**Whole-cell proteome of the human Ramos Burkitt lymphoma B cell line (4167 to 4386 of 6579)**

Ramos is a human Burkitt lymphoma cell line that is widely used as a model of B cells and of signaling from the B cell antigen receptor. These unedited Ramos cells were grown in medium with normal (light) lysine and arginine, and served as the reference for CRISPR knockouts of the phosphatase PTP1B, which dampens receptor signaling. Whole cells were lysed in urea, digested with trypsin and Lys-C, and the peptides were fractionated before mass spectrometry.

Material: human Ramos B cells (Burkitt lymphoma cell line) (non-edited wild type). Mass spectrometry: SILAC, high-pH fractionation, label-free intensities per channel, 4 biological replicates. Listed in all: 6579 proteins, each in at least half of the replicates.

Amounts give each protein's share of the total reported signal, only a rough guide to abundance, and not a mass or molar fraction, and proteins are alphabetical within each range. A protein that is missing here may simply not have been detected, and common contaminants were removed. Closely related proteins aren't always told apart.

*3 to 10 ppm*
ACBD7 (Acyl-CoA-binding domain-containing protein 7); AMFR (E3 ubiquitin-protein ligase AMFR); AMPD3 (AMP deaminase 3); ARL6IP4 (ADP-ribosylation factor-like protein 6-interacting protein 4); ARMH3 (Armadillo-like helical domain-containing protein 3); ATG2A (Autophagy-related protein 2 homolog A); ATP2C1 (Calcium-transporting ATPase type 2C member 1); ATPAF1 (ATP synthase mitochondrial F1 complex assembly factor 1); ATPAF2 (ATP synthase mitochondrial F1 complex assembly factor 2); AVEN (Cell death regulator Aven); BCL9L (B-cell CLL/lymphoma 9-like protein); BLNK (B-cell linker protein); BPGM (Bisphosphoglycerate mutase); BRD7 (Bromodomain-containing protein 7); C11orf68 (UPF0696 protein C11orf68); C12orf57 (Protein C10); CBX8 (Chromobox protein homolog 8); CC2D1B (Coiled-coil and C2 domain-containing protein 1B); CCDC9 (Coiled-coil domain-containing protein 9); CCNA2 (Cyclin-A2).
CDK7 (Cyclin-dependent kinase 7); CDYL (Chromodomain Y-like protein); CENPH (Centromere protein H); CENPM (Centromere protein M); CEP85 (Centrosomal protein of 85 kDa); CETN2 (Centrin-2); CHD9 (Chromodomain-helicase-DNA-binding protein 9); CIB1 (Calcium and integrin-binding protein 1); CKS2 (Cyclin-dependent kinases regulatory subunit 2); CORO2B (Coronin-2B); COX15 (Heme A synthase COX15); CRYZL1 (Quinone oxidoreductase-like protein 1); CXXC1 (CXXC-type zinc finger protein 1); CYP20A1 (Cytochrome P450 20A1); CYTH1 (Cytohesin-1); DCTN6 (Dynactin subunit 6); DHRS11 (Dehydrogenase/reductase SDR family member 11); DMAC2L (ATP synthase subunit s, mitochondrial); DNAJB2 (DnaJ homolog subfamily B member 2); DNAJC5 (DnaJ homolog subfamily C member 5).
DNMT3B (DNA (cytosine-5)-methyltransferase 3B); DNTTIP1 (Deoxynucleotidyltransferase terminal-interacting protein 1); DSN1 (Kinetochore-associated protein DSN1 homolog); DVL2 (Segment polarity protein dishevelled homolog DVL-2); DYRK1A (Dual specificity tyrosine-phosphorylation-regulated kinase 1A); EGLN1 (Egl nine homolog 1); EIF1AD (Probable RNA-binding protein EIF1AD); ELP6 (Elongator complex protein 6); EMB (Embigin); ERCC5 (DNA excision repair protein ERCC-5); ERO1B (ERO1-like protein beta); FAIM (Fas apoptotic inhibitory molecule 1); FAM118B (Protein FAM118B); FASTKD1 (FAST kinase domain-containing protein 1, mitochondrial); FCF1 (rRNA-processing protein FCF1 homolog); FHIP2A (FHF complex subunit HOOK interacting protein 2A); GAB1 (GRB2-associated-binding protein 1); GATD1 (Glutamine amidotransferase-like class 1 domain-containing protein 1); GMNN (Geminin); GNB1L (Guanine nucleotide-binding protein subunit beta-like protein 1).
GNB4 (Guanine nucleotide-binding protein subunit beta-4); GNE (Bifunctional UDP-N-acetylglucosamine 2-epimerase/N-acetylmannosamine kinase); GNG2 (Guanine nucleotide-binding protein G(I)/G(S)/G(O) subunit gamma-2); GNPNAT1 (Glucosamine 6-phosphate N-acetyltransferase); GPAA1 (GPI-anchor transamidase component GPAA1); GPATCH1 (G patch domain-containing protein 1); GPATCH11 (G patch domain-containing protein 11); GPCPD1 (Glycerophosphocholine phosphodiesterase GPCPD1); GPR89B/GPR89A (Golgi pH regulator B); GPSM3 (G-protein-signaling modulator 3); GPX1 (Glutathione peroxidase 1); GRN (Progranulin); GUSB (Beta-glucuronidase); HARS2 (Histidine--tRNA ligase, mitochondrial); HAUS1 (HAUS augmin-like complex subunit 1); HDAC3 (Histone deacetylase 3); HDDC3 (Guanosine-3',5'-bis(diphosphate) 3'-pyrophosphohydrolase MESH1); HECTD1 (E3 ubiquitin-protein ligase HECTD1); HINT3 (Adenosine 5'-monophosphoramidase HINT3); HMGN1 (Non-histone chromosomal protein HMG-14).
HSDL1 (Inactive hydroxysteroid dehydrogenase-like protein 1); HYDIN (Hydrocephalus-inducing protein homolog); IFT27 (Intraflagellar transport protein 27 homolog); IGF2BP2 (Insulin-like growth factor 2 mRNA-binding protein 2); IGSF8 (Immunoglobulin superfamily member 8); ILK (Scaffold protein ILK); INTS8 (Integrator complex subunit 8); JAK3 (Tyrosine-protein kinase JAK3); JMJD1C (Probable JmjC domain-containing histone demethylation protein 2C); KBTBD4 (Kelch repeat and BTB domain-containing protein 4); KNL1 (Outer kinetochore KNL1 complex subunit KNL1); KRAS (GTPase KRas); KRIT1 (Krev interaction trapped protein 1); LACC1 (Purine nucleoside phosphorylase LACC1); LAMTOR4 (Ragulator complex protein LAMTOR4); LGALS9 (Galectin-9); LGMN (Legumain); LHPP (Phospholysine phosphohistidine inorganic pyrophosphate phosphatase); LNPK (Endoplasmic reticulum junction formation protein lunapark); LRCH3 (DISP complex protein LRCH3).
LRIF1 (Ligand-dependent nuclear receptor-interacting factor 1); LYRM4 (LYR motif-containing protein 4); LYSMD2 (LysM and putative peptidoglycan-binding domain-containing protein 2); MAEA (E3 ubiquitin-protein transferase MAEA); MAN2C1 (Alpha-mannosidase 2C1); MAP4K5 (Mitogen-activated protein kinase kinase kinase kinase 5); MAPK13 (Mitogen-activated protein kinase 13); MED25 (Mediator of RNA polymerase II transcription subunit 25); MEF2D (Myocyte-specific enhancer factor 2D); METTL5 (rRNA N(6)-adenosine-methyltransferase METTL5); MIDEAS (Mitotic deacetylase-associated SANT domain protein); MKLN1 (Muskelin); MLST8 (Target of rapamycin complex subunit LST8); MLYCD (Malonyl-CoA decarboxylase, mitochondrial); MRPL52 (Large ribosomal subunit protein mL52); MT-ND1 (NADH-ubiquinone oxidoreductase chain 1); MTCH1 (Mitochondrial carrier homolog 1); MTRR (Methionine synthase reductase); MYL6B (Myosin light chain 6B); NACC1 (Nucleus accumbens-associated protein 1).
NAPRT (Nicotinate phosphoribosyltransferase); NCALD (Neurocalcin-delta); NDUFC1 (NADH dehydrogenase [ubiquinone] 1 subunit C1, mitochondrial); NEDD4L (E3 ubiquitin-protein ligase NEDD4-like); NIN (Ninein); NOPCHAP1 (NOP protein chaperone 1); NSMCE2 (E3 SUMO-protein ligase NSE2); NUDT8 (Mitochondrial coenzyme A diphosphatase NUDT8); OTUD4 (OTU domain-containing protein 4); PAG1 (Phosphoprotein associated with glycosphingolipid-enriched microdomains 1); PAIP2 (Polyadenylate-binding protein-interacting protein 2); PDLIM7 (PDZ and LIM domain protein 7); PDRG1 (p53 and DNA damage-regulated protein 1); PECAM1 (Platelet endothelial cell adhesion molecule); PEG10 (Retrotransposon-derived protein PEG10); PEX16 (Peroxisomal membrane protein PEX16); PEX19/DCAF8 (Peroxisomal biogenesis factor 19); PHC3 (Polyhomeotic-like protein 3); PHF14 (PHD finger protein 14); PHKB (Phosphorylase b kinase regulatory subunit beta).
PIP5K1A (Phosphatidylinositol 4-phosphate 5-kinase type-1 alpha); POP4 (Ribonuclease P protein subunit p29); PPP6R2 (Serine/threonine-protein phosphatase 6 regulatory subunit 2); PRC1 (Protein regulator of cytokinesis 1); PTGR2 (Prostaglandin reductase 2); PXN (Paxillin); RAB27A (Ras-related protein Rab-27A); RAB33B (Ras-related protein Rab-33B); RAB8B (Ras-related protein Rab-8B); RALB (Ras-related protein Ral-B); RALGAPB (Ral GTPase-activating protein subunit beta); RALGPS2 (Ras-specific guanine nucleotide-releasing factor RalGPS2); RAMAC (RNA guanine-N7 methyltransferase activating subunit); RBM4 (RNA-binding protein 4); RBMXL1 (RNA binding motif protein, X-linked-like-1); RELB (Transcription factor RelB); RERE (Arginine-glutamic acid dipeptide repeats protein); RFX5 (DNA-binding protein RFX5); RHOF (Rho-related GTP-binding protein RhoF); RHOT2 (Mitochondrial Rho GTPase 2).
RINT1 (RAD50-interacting protein 1); RIOK3 (Serine/threonine-protein kinase RIO3); RPP38 (Ribonuclease P protein subunit p38); RPUSD3 (Mitochondrial mRNA pseudouridine synthase RPUSD3); SAMD1 (Sterile alpha motif domain-containing protein 1); SCAF1 (Splicing factor, arginine/serine-rich 19); SELENOO (Protein adenylyltransferase SelO, mitochondrial); SGF29 (SAGA-associated factor 29); SKA1 (SKA complex subunit 1); SLAIN2 (SLAIN motif-containing protein 2); SLC30A5 (Proton-coupled zinc antiporter SLC30A5); SLC43A3 (Equilibrative nucleobase transporter 1); SLC6A6 (Sodium- and chloride-dependent taurine transporter); SMG8 (Nonsense-mediated mRNA decay factor SMG8); SMG9 (Nonsense-mediated mRNA decay factor SMG9); SORBS2 (Sorbin and SH3 domain-containing protein 2); SPATS2 (Spermatogenesis-associated serine-rich protein 2); SPG21 (Maspardin); SRXN1 (Sulfiredoxin-1); STK11IP (Serine/threonine-protein kinase 11-interacting protein).
STX16 (Syntaxin-16); STX6 (Syntaxin-6); SZRD1 (SUZ RNA-binding domain-containing); TARBP2 (RISC-loading complex subunit TARBP2); TEN1 (CST complex subunit TEN1); TGFBRAP1 (Transforming growth factor-beta receptor-associated protein 1); THEMIS2 (Protein THEMIS2); TMEM192 (Transmembrane protein 192); TOM1 (Target of Myb1 membrane trafficking protein); TP63 (Tumor protein 63); TRIM38 (E3 ubiquitin-protein ligase TRIM38); TSSC4 (U5 small nuclear ribonucleoprotein TSSC4); TTC19 (Tetratricopeptide repeat protein 19, mitochondrial); TYW3 (tRNA wybutosine-synthesizing protein 3 homolog); UBIAD1 (UbiA prenyltransferase domain-containing protein 1); UBL7 (Ubiquitin-like protein 7); UPRT (Uracil phosphoribosyltransferase homolog); USP19 (Ubiquitin carboxyl-terminal hydrolase 19); VARS2 (Valine--tRNA ligase, mitochondrial); VMA12 (Vacuolar ATPase assembly protein VMA12).
VMA22 (Vacuolar ATPase assembly protein VMA22); VPS13D (Intermembrane lipid transfer protein VPS13D); VRK2 (Serine/threonine-protein kinase VRK2); WARS2 (Tryptophan--tRNA ligase, mitochondrial); WASHC3 (WASH complex subunit 3); WDCP (WD repeat and coiled-coil-containing protein); WDR6 (tRNA (34-2'-O)-methyltransferase regulator WDR6); XPC (DNA repair protein complementing XP-C cells); YIF1B (Protein YIF1B); YIPF5 (Protein YIPF5); YTHDF1 (YTH domain-containing family protein 1); ZCCHC3 (Zinc finger CCHC domain-containing protein 3); ZDHHC13 (Palmitoyltransferase ZDHHC13); ZFPL1 (Zinc finger protein-like 1); ZMAT2 (Zinc finger matrin-type protein 2); ZMIZ1 (Zinc finger MIZ domain-containing protein 1); ZNF281 (Zinc finger protein 281); ZNF460 (Zinc finger protein 460); ZNF689 (Zinc finger protein 689); ZNF724/ZNF708/ZNF273 (Zinc finger protein 724).